## Os07g0632700 protein (P0519E12.121) in Oryza sativa [A0A0P0X911]

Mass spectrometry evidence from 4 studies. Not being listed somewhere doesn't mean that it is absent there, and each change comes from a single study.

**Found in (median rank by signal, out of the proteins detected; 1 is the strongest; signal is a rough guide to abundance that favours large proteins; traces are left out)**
seed: #1300 of 6000 (1 study)
leaf: #3900 of 7800 (3 studies, 1600 to 6000)
seedling: #2900 of 4200 (1 study)